## Sodium channel and clathrin linker 1 (SCLT1) in Homo sapiens [Q96NL6]

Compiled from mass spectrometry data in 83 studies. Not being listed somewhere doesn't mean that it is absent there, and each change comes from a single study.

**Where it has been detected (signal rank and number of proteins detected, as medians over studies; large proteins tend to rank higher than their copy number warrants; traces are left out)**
- fibroblastic foci | no. 150 of 2700 (1 study)
- epithelium overlying fibroblastic foci | no. 320 of 2500 (1 study)
- sweat | no. 290 of 920 (2 studies, 290 to 300)
- hair shaft | no. 260 of 440 (1 study)
- honeycomb cyst airway | no. 730 of 3500 (1 study)
- colon organoids | no. 1200 of 7500 (1 study)
- 2-cell embryo | no. 1600 of 6100 (1 study)
- germinal vesicle oocytes | no. 1600 of 6000 (1 study)
- colon goblet cells | no. 2100 of 6800 (1 study)
- transplanted colon organoids | no. 2100 of 6700 (1 study)
- blood platelets | no. 1800 of 4100 (1 study)
- JJN-3 cells | no. 2800 of 8400 (1 study)
- mesenchymal stem cells | no. 2600 of 6300 (1 study)
- embryonic stem cells | no. 3200 of 8900 (1 study)
- D283 Med cells | no. 3600 of 9600 (1 study)
- NCI-H929 cells | no. 3500 of 8500 (1 study)
- cultured breast cell line | no. 3300 of 6900 (1 study)
- KBM-7 cells | no. 3500 of 7500 (1 study)
- nasal epithelium ALI culture | no. 2700 of 4300 (1 study)
- nasal epithelium ALI culture (Homo sapiens with Severe acute respiratory syndrome coronavirus 2) | no. 2700 of 4300 (1 study)
- meibomian gland carcinoma cells | no. 2500 of 3800 (1 study)
- PANC-1 cells | no. 3800 of 8200 (2 studies, 3300 to 4300)
- cerebral cortex | no. 3300 of 5600 (1 study)
- blastocyst | no. 3300 of 5800 (1 study)
- OCI-Ly1 cells | no. 4000 of 7900 (1 study)
- CD34+ hematopoietic stem/progenitor cells | no. 3800 of 7000 (1 study)
- IMR-90 cells | no. 4000 of 7500 (1 study)
- pancreatic tumor | no. 4100 of 7600 (1 study)
- 1BR3-hTERT cells | no. 4200 of 7400 (1 study)
- THP-1 cells | no. 3700 of 5900 (1 study)
- stem cell-derived cerebral organoids | no. 3700 of 5600 (1 study)
- SCaBER cells | no. 3600 of 5400 (1 study)
- HT-29 cells | no. 4200 of 6800 (1 study)
- iPSC-derived microglia | no. 4100 of 6500 (1 study)
- fibroblasts (Homo sapiens with Murine respirovirus) | no. 4400 of 7300 (1 study)
- fibroblasts | no. 4400 of 7300 (1 study)
- U937 cells | no. 4400 of 7300 (1 study)
- HMy2.C1R cells | no. 4600 of 7700 (1 study)
- LM2 cells | no. 4500 of 7400 (1 study)
- 1321N1 cells | no. 5600 of 11000 (1 study)
- HL-60 cells | no. 4100 of 5900 (1 study)
- RKO cells | no. 4500 of 7000 (1 study)
- TIG-3 cells | no. 4500 of 6700 (1 study)
- iPSC-derived cardiomyocytes | no. 5700 of 11000 (1 study)
- SEM cells | no. 5000 of 8100 (1 study)
- induced pluripotent stem cells | no. 4700 of 7100 (1 study)
- foreskin fibroblasts | no. 5300 of 8800 (1 study)
- SH-SY5Y cells | no. 4800 of 7200 (2 studies, 3800 to 5700)
- iPSC-derived macrophages | no. 5400 of 9100 (1 study)
- K562 cells | no. 5100 of 7900 (4 studies, 1000 to 5800)
- MD55A3 cells | no. 5000 of 7700 (1 study)
- HEK293T cells | no. 5000 of 7600 (3 studies, 2700 to 5300)
- Mast97 cells | no. 5400 of 8700 (1 study)
- Jurkat cells | no. 5200 of 7700 (1 study)
- iPSC-derived neural cells | no. 5400 of 8300 (1 study)
- embryoid bodies | no. 5000 of 7200 (1 study)
- Huh7 cells | no. 6000 of 10000 (2 studies, 5100 to 7000)
- MAST109 cells | no. 5600 of 8700 (1 study)
- NALM-6 cells | no. 5500 of 8100 (1 study)
- KCNR cells | no. 5800 of 8700 (1 study)
- HEK293 cells | no. 5800 of 8700 (5 studies, 5100 to 6700)
- HCT116 cells | no. 7000 of 11000 (1 study)

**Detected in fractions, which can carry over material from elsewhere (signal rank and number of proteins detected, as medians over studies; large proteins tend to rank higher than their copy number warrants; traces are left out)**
- KE-37 cells, centrosomes | no. 220 of 3000 (1 study)
- HEK293T cells, mitochondria | no. 760 of 2700 (1 study)

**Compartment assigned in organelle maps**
- cytosol, including cytoskeleton | HCC827 cells, NCI-H322 cells
- cytosol | NCI-H727 cells
- centrosome | HEK293 cells

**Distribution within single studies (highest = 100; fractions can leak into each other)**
- CAL-51 cells 100, HCC38 cells 76, MDA-MB-157 cells 73, HCC1143 cells 65, down to MCF7 cells 56
- BT-549 cells 100, MDA-MB-453 cells 72, MDA-MB-231 cells 72, HCC1937 cells 66, down to HCC2157 cells 32
- embryonic stem cells 100, foreskin fibroblasts 39, embryoid bodies 35

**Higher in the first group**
- EBV infection (4 days) vs uninfected — primary B cells isolated from human peripheral blood and cultured — 1.4-fold (n=3)
- EBV infection (7 days) vs uninfected — primary B cells isolated from human peripheral blood and cultured — 1.6-fold (n=3)
- EBV infection (14 days) vs uninfected — primary B cells isolated from human peripheral blood and cultured — 1.5-fold (n=3)
- EBV infection (28 days) vs uninfected — primary B cells isolated from human peripheral blood and cultured — 1.7-fold (n=3)
- auxin-induced UPF1 depletion (12 h) vs DMSO — human HCT116 cells with auxin-inducible degron-tagged UPF1 — 1.6-fold (n=3)
- auxin-induced UPF1 depletion (24 h) vs DMSO — human HCT116 cells with auxin-inducible degron-tagged UPF1 — 1.8-fold (n=4)
- 15 h (M/early G1) vs 0 h after release from palbociclib arrest — human hTERT-RPE-1 cells synchronised with palbociclib — 1.3-fold (n=2)
- 40 nM bis-HTE-dd-cGAMP for 18 h vs untreated — human THP-1 monocytic cells — 2.5-fold (n=4)
- heat-inactivated MVA (12 h) vs mock-infected (12 h) — PMA-differentiated human THP-1 macrophages — 2.1-fold (n=2)
- 2% DMSO vs N2B27 medium without DMSO — human naive pluripotent stem cells differentiated in 2D culture toward trophectoderm — 1.6-fold

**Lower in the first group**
- A. baumannii outer membrane vesicles (100 μg/ml, 3 h) vs PBS — human A549 lung epithelial cells — 1.4-fold (n=5)
- covalent PIN1 inhibitor CL41 vs DMSO — cultured human cells — 1.5-fold (n=2)
- embryoid body differentiation vs undifferentiated stem cells — embryoid bodies differentiated from human HS980 embryonic stem cells vs human HS980 embryonic stem cells — 2.8-fold (n=3)
- gefitinib-resistant HCC827/GR vs parental HCC827 — human HCC827 lung adenocarcinoma cells — quantified only in HCC827 parental (n=3)
- NDUFAF4 knockout vs wild type — human HEK293T cells — 1.5-fold (n=3)
- RSL3 vs vehicle (DMSO) — human HT-1080 fibrosarcoma cells — 1.4-fold (n=3)
- replicative senescent vs proliferative — NP-40-insoluble fraction of human IMR90 lung fibroblasts — 1.5-fold (n=4)
- serum starvation (0.01% FBS, 1 day) vs complete medium — proliferative early-passage human IMR90 lung fibroblasts — 2-fold (n=3)
- replicative senescence vs proliferative cells — human IMR90 lung fibroblasts — 2.3-fold (n=4)
- day 8 vs day 0 of neuronal differentiation — H9 human embryonic stem cells differentiating into induced neurons by NGN2 induction — 1.7-fold (n=2)
- day 10 vs day 0 of neuronal differentiation — H9 human embryonic stem cells differentiating into induced neurons by NGN2 induction — 1.8-fold (n=2)
- day 12 vs day 0 of neuronal differentiation — H9 human embryonic stem cells differentiating into induced neurons by NGN2 induction — 1.9-fold (n=2)
- IFN-γ (48 h) vs no IFN-γ, both with negative control siRNA — human NCI-H1944 lung adenocarcinoma cells — 1.4-fold (n=3)
- IFN-γ (48 h) vs no IFN-γ, both with PTP4A1 siRNA — human NCI-H1944 lung adenocarcinoma cells — 1.7-fold (n=3)
- RMC-7977 (168 h) vs DMSO — human PANC-1 pancreatic cancer cells — 1.8-fold (n=3)
- 5 uM brequinar (24 h) vs DMSO — human PaTu-8988T pancreatic cancer cells — 2.6-fold (n=3)
- CTCF degradation by IAA (12 h) vs untreated — human SEM B-cell acute lymphoblastic leukemia cells carrying an auxin-inducible degron on CTCF — 1.4-fold (n=3)
- CTCF degradation by IAA (24 h) vs untreated — human SEM B-cell acute lymphoblastic leukemia cells carrying an auxin-inducible degron on CTCF — 1.6-fold (n=3)
- CTCF degradation by IAA (48 h) vs untreated — human SEM B-cell acute lymphoblastic leukemia cells carrying an auxin-inducible degron on CTCF — 1.4-fold (n=3)
- differentiated vs undifferentiated, wild type — human SH-SY5Y neuroblastoma cells — quantified only in Undiff WT (n=3)
- differentiation for 10 days vs undifferentiated, wild type — human SH-SY5Y neuroblastoma cells — quantified only in WT undifferentiated (n=3)
- MVA infection (12 h) vs mock-infected (12 h) — PMA-differentiated human THP-1 macrophages — 1.4-fold (n=2)
- MVA infection with cytosine arabinoside (12 h) vs mock-infected (12 h) — PMA-differentiated human THP-1 macrophages — 1.4-fold (n=2)

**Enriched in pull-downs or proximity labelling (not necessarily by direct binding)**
- RAF1 catalytic domain-TurboID vs GFP-TurboID, both in full medium — streptavidin pull-downs of biotinylated proteins from human cells with doxycycline-inducible TurboID fusions — 2.2-fold (n=3)
- RAF1 catalytic domain-TurboID vs GFP-TurboID, both amino acid starved for 30 min — streptavidin pull-downs of biotinylated proteins from human cells with doxycycline-inducible TurboID fusions — 2.3-fold (n=3)
- guanidine-extracted ECM-enriched fraction vs tissue lysis buffer soluble fraction — engineered vascular tissues (fibrin-based 3D hydrogels) from primary human aortic smooth muscle cells, deglycosylated — 4.9-fold (n=7)
- TTC30B wild type pull-down vs control-transfected cells — Strep-Tactin pull-downs from human HEK293T cells — quantified only in TTC30B wt (n=6)

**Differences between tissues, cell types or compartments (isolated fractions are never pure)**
- FOXJ1-positive vs FOXJ1-negative epithelium — laser-microdissected epithelial cells from human fallopian tube lesions and high-grade serous carcinoma — 1.9-fold higher (n=25)
- foreskin fibroblasts vs HS980 embryonic stem cells — Homo sapiens — 2.5-fold lower (n=3)
- microsomes vs cell lysate — human HEK293T cells expressing cleavable epitope-tagged REEP5 — 1.5-fold lower (n=3)
- ductal organoids vs exocrine tissue — Homo sapiens — quantified only in Exocrine tissue (n=2)

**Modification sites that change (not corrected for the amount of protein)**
- S656 phosphorylation (Q96NL6): 30 min anti-IgM stimulation vs unstimulated, both with DMSO solvent — human BL-2 Burkitt lymphoma cells — 1.7-fold higher (n=2)
- S656 phosphorylation (Q96NL6): DYRK1B-SFB overexpression (doxycycline, 36 h) vs DYRK1B control line — human RPE1 epithelial cells — 1.3-fold lower (n=2)
- S681 phosphorylation (Q96NL6): 10% serum (10 min) vs untreated — human BT-474 cells — 1.7-fold lower (n=4)
- S681 phosphorylation (Q96NL6): 10% serum (10 min) vs untreated — human cardiac myocytes (HCM) in culture — 11-fold lower (n=4)
- S681 phosphorylation (Q96NL6): 10% serum (10 min) vs untreated — human DLD-1 cells — 1.7-fold lower (n=4)
- S681 phosphorylation (Q96NL6): 10% serum (10 min) vs untreated — human ML-1 cells — 5.7-fold lower (n=4)